Title: Whole-lung proteome of mice with inducible epithelial Nedd4-2 deletion versus littermate controls

The ubiquitin ligase Nedd4-2 (Nedd4l) was deleted in lung epithelial cells of adult mice by giving doxycycline for three months. Deletion was driven by a club-cell promoter-controlled, Cre-expressing system. Littermates without the deletion received the same doxycycline, and both groups ate plain food. Loss of Nedd4-2 raises epithelial sodium channel activity and TGFβ signalling, and leads to impaired mucus clearance, inflammation and IPF-like fibrosis.

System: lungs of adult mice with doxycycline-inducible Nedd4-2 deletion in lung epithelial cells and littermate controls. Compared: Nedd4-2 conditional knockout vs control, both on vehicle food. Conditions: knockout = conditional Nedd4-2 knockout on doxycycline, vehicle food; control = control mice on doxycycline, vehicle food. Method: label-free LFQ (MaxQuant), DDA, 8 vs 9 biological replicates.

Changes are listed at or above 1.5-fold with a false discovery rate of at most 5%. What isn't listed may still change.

Of 4086 proteins tested, 103 were higher and 39 lower in “knockout” than in “control”.

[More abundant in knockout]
- Arg1 Arginase-1 [Q61176]  440-fold
- Chil3 Chitinase-like protein 3 [O35744]  15-fold
- Alox15 Polyunsaturated fatty acid lipoxygenase ALOX15 [P39654]  8.8-fold
- Epx Eosinophil peroxidase [P49290]  7-fold
- Prg2 Bone marrow proteoglycan [Q61878]  6.5-fold
- Bpifb1 BPI fold-containing family B member 1 [Q61114]  5-fold
- Itgax Integrin alpha-X [Q9QXH4]  5-fold
- Ear2 Eosinophil cationic protein 2 [P97425]  3.5-fold
- Chi3l1 Chitinase-3-like protein 1 [Q61362]  3-fold
- Itgam Integrin alpha-M [P05555]  2.9-fold
- Sftpd Pulmonary surfactant-associated protein D [P50404]  2.8-fold
- Ctsz Cathepsin Z [Q9WUU7]  2.5-fold
- Mrc1 Macrophage mannose receptor 1 [Q61830]  2.4-fold
- Ctsb Cathepsin B [P10605]  2.3-fold
- Soat1 Sterol O-acyltransferase 1 [Q61263]  2.3-fold
- Lgals3 Galectin-3 [P16110]  2.3-fold
- Ifi30 Gamma-interferon-inducible lysosomal thiol reductase [Q9ESY9]  2.3-fold
- Ctsd Cathepsin D [P18242]  2.3-fold
- Ear1 Eosinophil cationic protein 1 [P97426]  2.2-fold
- Cybb NADPH oxidase 2 [Q61093]  2.2-fold
- Alox5ap Arachidonate 5-lipoxygenase-activating protein [P30355]  2.2-fold
- Atp1b1 Sodium/potassium-transporting ATPase subunit beta-1 [P14094]  2.1-fold
- Padi4 Protein-arginine deiminase type-4 [Q9Z183]  2-fold
- Npc2 NPC intracellular cholesterol transporter 2 [Q9Z0J0]  2-fold
- Hk3 Hexokinase-3 [Q3TRM8]  2-fold
- Psap Prosaposin [Q61207]  2-fold
- Atp6v1f V-type proton ATPase subunit F [Q9D1K2]  2-fold
- Uqcr10 Cytochrome b-c1 complex subunit 9 [Q8R1I1]  2-fold
- Basp1 Brain acid soluble protein 1 [Q91XV3]  2-fold
- Ncf2 Neutrophil cytosol factor 2 [O70145]  2-fold
- Ctss Cathepsin S [O70370]  1.9-fold
- Lcp1 Plastin-2 [Q61233]  1.9-fold
- Golm1 Golgi membrane protein 1 [Q91XA2]  1.9-fold
- Lgals1 Galectin-1 [P16045]  1.9-fold
- Ctps1 CTP synthase 1 [P70698]  1.9-fold
- Hexb Beta-hexosaminidase subunit beta [P20060]  1.9-fold
- Sar1a Small COPII coat GTPase SAR1A [P36536]  1.9-fold
- Syk Tyrosine-protein kinase SYK [P48025]  1.9-fold
- Lamtor3 Ragulator complex protein LAMTOR3 [O88653]  1.9-fold
- Sec61a1 Protein transport protein Sec61 subunit alpha isoform 1 [P61620]  1.9-fold
- Itgb2 Integrin beta-2 [P11835]  1.9-fold
- S100a4 Protein S100-A4 [P07091]  1.9-fold
- Grn Progranulin [P28798]  1.9-fold
- Ctsh Pro-cathepsin H [P49935]  1.9-fold
- Capg Macrophage-capping protein [P24452]  1.9-fold
- Fabp5 Fatty acid-binding protein 5 [Q05816]  1.8-fold
- Ctsl Procathepsin L [P06797]  1.8-fold
- Rps18 Small ribosomal subunit protein uS13 [P62270]  1.8-fold
- Ncf4 Neutrophil cytosol factor 4 [P97369]  1.8-fold
- Sfn 14-3-3 protein sigma [O70456]  1.8-fold
- Fscn1 Fascin [Q61553]  1.8-fold
- Rplp2 Large ribosomal subunit protein P2 [P99027]  1.8-fold
- Pygl Glycogen phosphorylase, liver form [Q9ET01]  1.8-fold
- Daglb Diacylglycerol lipase-beta [Q91WC9]  1.8-fold
- Btk Tyrosine-protein kinase BTK [P35991]  1.7-fold
- Gm2a Ganglioside GM2 activator [Q60648]  1.7-fold
- Eln Elastin [P54320]  1.7-fold
- Serpinh1 Serpin H1 [P19324]  1.7-fold
- Spcs2 Signal peptidase complex subunit 2 [Q9CYN2]  1.7-fold
- H2-Eb1 H-2 class II histocompatibility antigen, E-Q beta chain [P20040]  1.7-fold
- Scarb2 Lysosome membrane protein 2 [O35114]  1.7-fold
- Ctsc Dipeptidyl peptidase 1 [P97821]  1.7-fold
- Set Protein SET [Q9EQU5]  1.7-fold
- Dock2 Dedicator of cytokinesis protein 2 [Q8C3J5]  1.7-fold
- Rps24 Small ribosomal subunit protein eS24 [P62849]  1.7-fold
- Hprt1 Hypoxanthine-guanine phosphoribosyltransferase [P00493]  1.7-fold
- Ppp2r2a Serine/threonine-protein phosphatase 2A 55 kDa regulatory subunit B alpha isoform [Q6P1F6]  1.7-fold
- Ifi211/Ifi205a Interferon-activable protein 211 [P0DOV1]  1.7-fold
- C5 Complement C5 [P06684]  1.7-fold
- Fasn Fatty acid synthase [P19096]  1.6-fold
- Anpep Aminopeptidase N [P97449]  1.6-fold
- Cd74 H-2 class II histocompatibility antigen gamma chain [P04441]  1.6-fold
- H2-Ab1 H-2 class II histocompatibility antigen, A beta chain [P14483]  1.6-fold
- Nme2 Nucleoside diphosphate kinase B [Q01768]  1.6-fold
- Plek Pleckstrin [Q9JHK5]  1.6-fold
- Rpl17 Large ribosomal subunit protein uL22 [Q9CPR4]  1.6-fold
- Pdia4 Protein disulfide-isomerase A4 [P08003]  1.6-fold
- Dnajb11 DnaJ homolog subfamily B member 11 [Q99KV1]  1.6-fold
- Lrrc59 Leucine-rich repeat-containing protein 59 [Q922Q8]  1.6-fold
- Hsd17b12 Very-long-chain 3-oxoacyl-CoA reductase [O70503]  1.6-fold
- Erp29 Endoplasmic reticulum resident protein 29 [P57759]  1.6-fold
- Ddx3y ATP-dependent RNA helicase DDX3Y [Q62095]  1.6-fold
- Coro1a Coronin-1A [O89053]  1.6-fold
- Nucb2 Nucleobindin-2 [P81117]  1.6-fold
- Adss1 Adenylosuccinate synthetase isozyme 1 [P28650]  1.6-fold
- Fkbp10 Peptidyl-prolyl cis-trans isomerase FKBP10 [Q61576]  1.6-fold
- Tmed3 Transmembrane emp24 domain-containing protein 3 [Q78IS1]  1.6-fold
- Man2b1 Lysosomal alpha-mannosidase [O09159]  1.6-fold
- Psmg1 Proteasome assembly chaperone 1 [Q9JK23]  1.6-fold
- Man2a1 Alpha-mannosidase 2 [P27046]  1.5-fold
- Cyp51a1 Lanosterol 14-alpha demethylase [Q8K0C4]  1.5-fold
- Lrpap1 Alpha-2-macroglobulin receptor-associated protein [P55302]  1.5-fold
- Gorasp2 Golgi reassembly-stacking protein 2 [Q99JX3]  1.5-fold
- Lypla1 Acyl-protein thioesterase 1 [P97823]  1.5-fold
- Naga Alpha-N-acetylgalactosaminidase [Q9QWR8]  1.5-fold
- Atp6v0a1 V-type proton ATPase 116 kDa subunit a 1 [Q9Z1G4]  1.5-fold
- Cyba Cytochrome b-245 light chain [Q61462]  1.5-fold
- Rpl7a Large ribosomal subunit protein eL8 [P12970]  1.5-fold

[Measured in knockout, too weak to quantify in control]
- Retnla Resistin-like alpha [Q9EP95]  8/8 replicates
- Tnc Tenascin [Q80YX1]  8/8 replicates
- Nmes1 Normal mucosa of esophagus-specific gene 1 protein [Q810Q5]  8/8 replicates
- Gatm Glycine amidinotransferase, mitochondrial [Q9D964]  8/8 replicates
- Pigr Polymeric immunoglobulin receptor [O70570]  7/8 replicates

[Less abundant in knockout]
- Scgb1a1 Uteroglobin [Q06318]  3-fold
- Atp5mj ATP synthase F(0) complex subunit j, mitochondrial [P56379]  3-fold
- Plac9 Placenta-specific protein 9 [Q8K262]  2.6-fold
- Pon1 Serum paraoxonase/arylesterase 1 [P52430]  2.2-fold
- Cirbp Cold-inducible RNA-binding protein [P60824]  2.1-fold
- Stxbp6 Syntaxin-binding protein 6 [Q8R3T5]  2.1-fold
- Map7 Ensconsin [O88735]  2.1-fold
- Snrpd2 Small nuclear ribonucleoprotein Sm D2 [P62317]  2-fold
- Slc25a24 Mitochondrial adenyl nucleotide antiporter SLC25A24 [Q8BMD8]  2-fold
- Calcrl Calcitonin gene-related peptide type 1 receptor [Q9R1W5]  2-fold
- Myct1 Myc target protein 1 [Q8R411]  1.9-fold
- Fmo3 Flavin-containing monooxygenase 3 [P97501]  1.9-fold
- Serpinc1 Antithrombin-III [P32261]  1.9-fold
- Plekha2 Pleckstrin homology domain-containing family A member 2 [Q9ERS5]  1.8-fold
- Vamp2 Vesicle-associated membrane protein 2 [P63044]  1.8-fold
- Ncoa5 Nuclear receptor coactivator 5 [Q91W39]  1.7-fold
- Mapk9 Mitogen-activated protein kinase 9 [Q9WTU6]  1.7-fold
- Cavin2 Caveolae-associated protein 2 [Q63918]  1.7-fold
- Lyve1 Lymphatic vessel endothelial hyaluronic acid receptor 1 [Q8BHC0]  1.7-fold
- Fgf1 Fibroblast growth factor 1 [P61148]  1.7-fold
- Vamp5 Vesicle-associated membrane protein 5 [Q9Z2P8]  1.7-fold
- Scel Sciellin [Q9EQG3]  1.6-fold
- Tmcc3 Transmembrane and coiled-coil domain protein 3 [Q8R310]  1.6-fold
- Carmil1 F-actin-uncapping protein LRRC16A [Q6EDY6]  1.6-fold
- Epb41l4b Band 4.1-like protein 4B [Q9JMC8]  1.6-fold
- Apom Apolipoprotein M [Q9Z1R3]  1.6-fold
- Hras GTPase HRas [Q61411]  1.6-fold
- Adam9 Disintegrin and metalloproteinase domain-containing protein 9 [Q61072]  1.6-fold
- Pde3a cGMP-inhibited 3',5'-cyclic phosphodiesterase 3A [Q9Z0X4]  1.6-fold
- Papln Papilin [Q9EPX2]  1.6-fold
- Trim65 E3 ubiquitin-protein ligase TRIM65 [Q8BFW4]  1.6-fold
- Tf Serotransferrin [Q921I1]  1.6-fold
- Dab2ip Disabled homolog 2-interacting protein [Q3UHC7]  1.5-fold
- Megf6 Multiple epidermal growth factor-like domains protein 6 [Q80V70]  1.5-fold
- She SH2 domain-containing adapter protein E [Q8BSD5]  1.5-fold
- Aff1 AF4/FMR2 family member 1 [O88573]  1.5-fold
- Pkp4 Plakophilin-4 [Q68FH0]  1.5-fold
- Dnttip1 Deoxynucleotidyltransferase terminal-interacting protein 1 [Q99LB0]  1.5-fold
- Dmtn Dematin [Q9WV69]  1.5-fold

The rise is dominated by eosinophil granule proteins (Epx, Prg2, Ear1, Ear2) and alternatively activated macrophage markers (Arg1, Chil3, Retnla, Mrc1), consistent with type-2 inflammation. Tenascin-C is detected only in knockout lungs, while the airway secretory proteins Bpifb1 and Pigr also rise, fitting fibrotic remodelling and bronchiolization. Because the deletion affects only epithelial cells, Nedd4-2 itself changes little in whole-lung tissue.